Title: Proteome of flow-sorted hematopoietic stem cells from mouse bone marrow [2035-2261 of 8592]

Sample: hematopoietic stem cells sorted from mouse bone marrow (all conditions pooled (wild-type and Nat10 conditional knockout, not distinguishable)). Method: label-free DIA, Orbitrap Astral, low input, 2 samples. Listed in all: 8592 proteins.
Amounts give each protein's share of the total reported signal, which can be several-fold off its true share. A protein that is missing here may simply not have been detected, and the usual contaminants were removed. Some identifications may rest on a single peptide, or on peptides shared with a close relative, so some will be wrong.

Ttll12 (Tubulin--tyrosine ligase-like protein 12): 85 ppm; Nap1l1 (Nucleosome assembly protein 1-like 1): 85 ppm; Cbfb (Core-binding factor subunit beta): 85 ppm; Cdh5 (Cadherin-5): 85 ppm; Pyhin1 (Pyrin and HIN domain-containing protein 1): 85 ppm; Abhd12 (Lysophosphatidylserine lipase ABHD12): 85 ppm; Abi1 (Abl interactor 1): 85 ppm; H2bc21 (Histone H2B type 2-E): 85 ppm; Edf1 (Endothelial differentiation-related factor 1): 85 ppm; Prpf38b (Pre-mRNA-splicing factor 38B): 85 ppm; Wdr33 (pre-mRNA 3' end processing protein WDR33): 85 ppm; Fhod1 (FH1/FH2 domain-containing protein 1): 85 ppm; Polr2c (DNA-directed RNA polymerase II subunit RPB3): 85 ppm; Impa2 (Inositol monophosphatase 2): 84 ppm; Fnbp4 (Formin-binding protein 4): 84 ppm; Elovl5 (Very long chain fatty acid elongase 5): 84 ppm; Trp53i11 (Tumor protein p53-inducible protein 11): 84 ppm; Hsdl2 (Hydroxysteroid dehydrogenase-like protein 2): 84 ppm; Arhgap45 (Rho GTPase-activating protein 45): 84 ppm; Rfc1 (Replication factor C subunit 1): 84 ppm; Tmem19 (Transmembrane protein 19): 84 ppm; Kank3 (KN motif and ankyrin repeat domain-containing protein 3): 84 ppm; Q9D937 (Uncharacterized protein C11orf98 homolog): 84 ppm; Lin7c (Protein lin-7 homolog C): 84 ppm; Nelfa (Negative elongation factor A): 84 ppm; Rcl1 (RNA 3'-terminal phosphate cyclase-like protein): 84 ppm.
Nfia (Nuclear factor 1 A-type): 84 ppm; Osgep (tRNA N6-adenosine threonylcarbamoyltransferase): 84 ppm; Colec12 (Collectin-12): 84 ppm; Zc3hav1 (Zinc finger CCCH-type antiviral protein 1): 83 ppm; Grk2 (Beta-adrenergic receptor kinase 1): 83 ppm; Cops2 (COP9 signalosome complex subunit 2): 83 ppm; Ddi2 (Protein DDI1 homolog 2): 83 ppm; Ttc38 (Tetratricopeptide repeat protein 38): 83 ppm; Mrpl40 (Large ribosomal subunit protein mL40): 83 ppm; Dhfr (Dihydrofolate reductase): 83 ppm; Myg1 (MYG1 exonuclease): 83 ppm; Lclat1 (Lysocardiolipin acyltransferase 1): 83 ppm; Acot2 (Acyl-coenzyme A thioesterase 2, mitochondrial): 83 ppm; Akap12 (A-kinase anchor protein 12): 83 ppm; Rbm5 (RNA-binding protein 5): 83 ppm; Ubxn1 (UBX domain-containing protein 1): 83 ppm; Endog (Endonuclease G, mitochondrial): 83 ppm; Ints7 (Integrator complex subunit 7): 83 ppm; Rbms3/Rbms1 (RNA-binding motif, single-stranded-interacting protein 3): 83 ppm; Ppp6c (Serine/threonine-protein phosphatase 6 catalytic subunit): 83 ppm; Spryd4 (SPRY domain-containing protein 4): 83 ppm; Smndc1 (Survival of motor neuron-related-splicing factor 30): 83 ppm; Tex10 (Testis-expressed protein 10): 82 ppm; Bcl7c (B-cell CLL/lymphoma 7 protein family member C): 82 ppm; Pacs1 (Phosphofurin acidic cluster sorting protein 1): 82 ppm; Ssu72 (RNA polymerase II subunit A C-terminal domain phosphatase SSU72): 82 ppm.
Sec13 (Protein SEC13 homolog): 82 ppm; Itga5 (Integrin alpha-5): 82 ppm; Fmo5 (Flavin-containing monooxygenase 5): 82 ppm; Trmt2a (tRNA (uracil-5-)-methyltransferase homolog A): 82 ppm; Pqbp1 (Polyglutamine-binding protein 1): 82 ppm; Bacc1 (BPTF-associated chromatin complex component 1): 82 ppm; Ppp1r8 (Nuclear inhibitor of protein phosphatase 1): 82 ppm; Zmym4 (Zinc finger MYM-type protein 4): 82 ppm; Ctbp2 (C-terminal-binding protein 2): 82 ppm; Arhgap18 (Rho GTPase-activating protein 18): 82 ppm; Ankrd17 (Ankyrin repeat domain-containing protein 17): 82 ppm; Nol11 (Nucleolar protein 11): 82 ppm; Ccdc12 (Coiled-coil domain-containing protein 12): 82 ppm; Vps36 (Vacuolar protein-sorting-associated protein 36): 82 ppm; Ncbp3 (Nuclear cap-binding protein subunit 3): 81 ppm; Rcor1 (REST corepressor 1): 81 ppm; Ints1 (Integrator complex subunit 1): 81 ppm; Mrps26 (Small ribosomal subunit protein mS26): 81 ppm; Aatf (Protein AATF): 81 ppm; Wapl (Wings apart-like protein homolog): 81 ppm; Wdr12 (Ribosome biogenesis protein WDR12): 81 ppm; Ykt6 (Synaptobrevin homolog YKT6): 81 ppm; Map2k6 (Dual specificity mitogen-activated protein kinase kinase 6): 81 ppm; Wdr82 (WD repeat-containing protein 82): 81 ppm; Sbf1 (Myotubularin-related protein 5): 81 ppm; Anapc5 (Anaphase-promoting complex subunit 5): 81 ppm.
Sugt1 (Protein SGT1 homolog): 81 ppm; Terf2 (Telomeric repeat-binding factor 2): 81 ppm; Brix1 (Ribosome biogenesis protein BRX1 homolog): 81 ppm; Ubr4 (E3 ubiquitin-protein ligase UBR4): 81 ppm; Adprs (ADP-ribosylhydrolase ARH3): 81 ppm; Agfg1 (Arf-GAP domain and FG repeat-containing protein 1): 81 ppm; Foxk1 (Forkhead box protein K1): 81 ppm; Mthfd2 (Bifunctional methylenetetrahydrofolate dehydrogenase/cyclohydrolase, mitochondrial): 81 ppm; Ilkap (Integrin-linked kinase-associated serine/threonine phosphatase 2C): 81 ppm; Nacc1 (Nucleus accumbens-associated protein 1): 81 ppm; Hpf1 (Histone PARylation factor 1): 80 ppm; Agpat1 (1-acyl-sn-glycerol-3-phosphate acyltransferase alpha): 80 ppm; Cops8 (COP9 signalosome complex subunit 8): 80 ppm; Bax (Apoptosis regulator BAX): 80 ppm; Ppa2 (Inorganic pyrophosphatase 2, mitochondrial): 80 ppm; Abcd1 (ATP-binding cassette sub-family D member 1): 80 ppm; Cul4b (Cullin-4B): 80 ppm; Pcbd2 (Pterin-4-alpha-carbinolamine dehydratase 2): 80 ppm; Gdi1 (Rab GDP dissociation inhibitor alpha): 80 ppm; Ptpn2 (Tyrosine-protein phosphatase non-receptor type 2): 80 ppm; Eif1 (Eukaryotic translation initiation factor 1): 80 ppm; Nfkb2 (Nuclear factor NF-kappa-B p100 subunit): 80 ppm; Lamtor3 (Ragulator complex protein LAMTOR3): 80 ppm; Pwp2 (Periodic tryptophan protein 2 homolog): 80 ppm; Rrp1b (Ribosomal RNA processing protein 1 homolog B): 80 ppm; Papss1 (Bifunctional 3'-phosphoadenosine 5'-phosphosulfate synthase 1): 79 ppm.
Jup (Junction plakoglobin): 79 ppm; Hcfc2 (Host cell factor 2): 79 ppm; Prkra (Interferon-inducible double-stranded RNA-dependent protein kinase activator A): 79 ppm; Ptpn11 (Tyrosine-protein phosphatase non-receptor type 11): 79 ppm; Trappc3 (Trafficking protein particle complex subunit 3): 79 ppm; Pnpt1 (Polyribonucleotide nucleotidyltransferase 1, mitochondrial): 79 ppm; Rtf1 (RNA polymerase-associated protein RTF1 homolog): 79 ppm; Mrpl34 (Large ribosomal subunit protein bL34m): 79 ppm; Gabpa (GA-binding protein alpha chain): 79 ppm; Ube2d2 (Ubiquitin-conjugating enzyme E2 D2): 79 ppm; Tfip11 (Tuftelin-interacting protein 11): 79 ppm; Tor1b (Torsin-1B): 79 ppm; Golga5 (Golgin subfamily A member 5): 79 ppm; Rbm15b (Putative RNA-binding protein 15B): 79 ppm; Alb (Albumin): 79 ppm; Grb2 (Growth factor receptor-bound protein 2): 79 ppm; Tfrc (Transferrin receptor protein 1): 79 ppm; Crtap (Cartilage-associated protein): 79 ppm; Cdkn1c (Cyclin-dependent kinase inhibitor 1C): 79 ppm; Parn (Poly(A)-specific ribonuclease PARN): 79 ppm; Btf3l4 (Transcription factor BTF3 homolog 4): 79 ppm; Clpb (Mitochondrial disaggregase): 79 ppm; Ptpra (Receptor-type tyrosine-protein phosphatase alpha): 79 ppm; Lypla2 (Acyl-protein thioesterase 2): 78 ppm; Plin3 (Perilipin-3): 78 ppm; Necap2 (Adaptin ear-binding coat-associated protein 2): 78 ppm.
Taco1 (Translational activator of cytochrome c oxidase 1): 78 ppm; Acss1 (Acetyl-coenzyme A synthetase 2-like, mitochondrial): 78 ppm; Tsc22d1 (TSC22 domain family protein 1): 78 ppm; Tbcb (Tubulin-folding cofactor B): 78 ppm; Tbl1xr1 (F-box-like/WD repeat-containing protein TBL1XR1): 78 ppm; Smad3 (Mothers against decapentaplegic homolog 3): 78 ppm; Mpst (3-mercaptopyruvate sulfurtransferase): 78 ppm; Pacsin2 (Protein kinase C and casein kinase substrate in neurons protein 2): 78 ppm; Ube2e3 (Ubiquitin-conjugating enzyme E2 E3): 78 ppm; Col1a2 (Collagen alpha-2(I) chain): 78 ppm; Camk2d (Calcium/calmodulin-dependent protein kinase type II subunit delta): 78 ppm; Mcm3ap (Germinal-center associated nuclear protein): 78 ppm; Rmdn1 (Regulator of microtubule dynamics protein 1): 78 ppm; Zc3h4 (Zinc finger CCCH domain-containing protein 4): 78 ppm; Rps19bp1 (Active regulator of SIRT1): 78 ppm; Mrps34 (Small ribosomal subunit protein mS34): 78 ppm; Casp7 (Caspase-7): 78 ppm; Cdk9 (Cyclin-dependent kinase 9): 78 ppm; Lxn (Latexin): 78 ppm; Scamp3 (Secretory carrier-associated membrane protein 3): 78 ppm; Scamp4 (Secretory carrier-associated membrane protein 4): 78 ppm; Ube2o ((E3-independent) E2 ubiquitin-conjugating enzyme UBE2O): 78 ppm; Polr1b (DNA-directed RNA polymerase I subunit RPA2): 78 ppm; Gpkow (G-patch domain and KOW motifs-containing protein): 78 ppm; Mia3 (Transport and Golgi organization protein 1 homolog): 78 ppm; Ivd (Isovaleryl-CoA dehydrogenase, mitochondrial): 77 ppm.
Ano10 (Anoctamin-10): 77 ppm; Uba6 (Ubiquitin-like modifier-activating enzyme 6): 77 ppm; Usp25 (Ubiquitin carboxyl-terminal hydrolase 25): 77 ppm; Steep1 (STING ER exit protein): 77 ppm; Pde12 (2',5'-phosphodiesterase 12): 77 ppm; Tmem65 (Transmembrane protein 65): 77 ppm; Arhgef7 (Rho guanine nucleotide exchange factor 7): 77 ppm; Elp1 (Elongator complex protein 1): 77 ppm; Itsn1 (Intersectin-1): 77 ppm; Mrpl39 (Large ribosomal subunit protein mL39): 77 ppm; Dnase2 (Deoxyribonuclease-2-alpha): 77 ppm; Ndufaf4 (NADH dehydrogenase [ubiquinone] 1 alpha subcomplex assembly factor 4): 77 ppm; Pwwp3b (PWWP domain-containing DNA repair factor 3B): 77 ppm; Rps6ka3 (Ribosomal protein S6 kinase alpha-3): 77 ppm; Baz1a (Bromodomain adjacent to zinc finger domain protein 1A): 77 ppm; Asns (Asparagine synthetase [glutamine-hydrolyzing]): 77 ppm; Cmc1 (COX assembly mitochondrial protein homolog): 77 ppm; Spag7 (Sperm-associated antigen 7): 76 ppm; Rab37 (Ras-related protein Rab-37): 76 ppm; Pole (DNA polymerase epsilon catalytic subunit A): 76 ppm; Zranb2 (Zinc finger Ran-binding domain-containing protein 2): 76 ppm; Mrps30 (Large ribosomal subunit protein mL65): 76 ppm; Cpd (Carboxypeptidase D): 76 ppm; Fam50a (Protein FAM50A): 76 ppm; Tbc1d9b (TBC1 domain family member 9B): 76 ppm; Tra2b (Transformer-2 protein homolog beta): 76 ppm.
Apbb1ip (Amyloid beta A4 precursor protein-binding family B member 1-interacting protein): 76 ppm; Rala (Ras-related protein Ral-A): 76 ppm; Arhgap17 (Rho GTPase-activating protein 17): 76 ppm; Exosc6 (Exosome complex component MTR3): 76 ppm; Prkag1 (5'-AMP-activated protein kinase subunit gamma-1): 76 ppm; Kif2c (Kinesin-like protein KIF2C): 76 ppm; Gnl2 (Nucleolar GTP-binding protein 2): 76 ppm; Mrps16 (Small ribosomal subunit protein bS16m): 76 ppm; Lemd2 (LEM domain-containing protein 2): 76 ppm; Gosr1 (Golgi SNAP receptor complex member 1): 76 ppm; Chlsn (Cholesin): 76 ppm; Ndrg3 (Protein NDRG3): 76 ppm; Ppt1 (Palmitoyl-protein thioesterase 1): 76 ppm; Pold3 (DNA polymerase delta subunit 3): 76 ppm; Aurkaip1 (Small ribosomal subunit protein mS38): 76 ppm; Rbm28 (RNA-binding protein 28): 75 ppm; Psme3 (Proteasome activator complex subunit 3): 75 ppm; Mrpl46 (Large ribosomal subunit protein mL46): 75 ppm; Mrpl37 (Large ribosomal subunit protein mL37): 75 ppm; Tal1 (T-cell acute lymphocytic leukemia protein 1 homolog): 75 ppm; Papola (Poly(A) polymerase alpha): 75 ppm; Copg2 (Coatomer subunit gamma-2): 75 ppm; Psmg2 (Proteasome assembly chaperone 2): 75 ppm; Eefsec (Selenocysteine-specific elongation factor): 75 ppm; Cd68 (Macrosialin): 75 ppm; Rnaseh2b (Ribonuclease H2 subunit B): 75 ppm.
Ankfy1 (Rabankyrin-5): 75 ppm; Pycr2 (Pyrroline-5-carboxylate reductase 2): 75 ppm; Ap1g1 (AP-1 complex subunit gamma-1): 75 ppm; Cdc73 (Parafibromin): 75 ppm; Chordc1 (Cysteine and histidine-rich domain-containing protein 1): 75 ppm; Cd302 (CD302 antigen): 75 ppm; Bop1 (Ribosome biogenesis protein BOP1): 75 ppm; Spr (Sepiapterin reductase): 75 ppm; Vamp7 (Vesicle-associated membrane protein 7): 75 ppm; Gosr2 (Golgi SNAP receptor complex member 2): 75 ppm; Rab22a (Ras-related protein Rab-22A): 74 ppm; Shank3 (SH3 and multiple ankyrin repeat domains protein 3): 74 ppm; Sec61a2 (Protein transport protein Sec61 subunit alpha isoform 2): 74 ppm; Pola2 (DNA polymerase alpha subunit B): 74 ppm; Galnt1 (Polypeptide N-acetylgalactosaminyltransferase 1): 74 ppm; Aldh1a1 (Aldehyde dehydrogenase 1A1): 74 ppm; Poglut1 (Protein O-glucosyltransferase 1): 74 ppm; Rnf20 (E3 ubiquitin-protein ligase BRE1A): 74 ppm; Yipf5 (Protein YIPF5): 74 ppm.